Cer 18:1;O3/24:1

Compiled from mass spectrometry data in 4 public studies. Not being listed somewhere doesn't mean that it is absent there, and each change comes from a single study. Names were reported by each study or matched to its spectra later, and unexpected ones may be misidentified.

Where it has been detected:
bone (Homo sapiens) | 1 study
A375 cells (Homo sapiens) | 1 study
MIA PaCa-2 cells (Homo sapiens) | 1 study
leaf (Lactuca sativa) | 1 study
leaf (Ocimum basilicum) | 1 study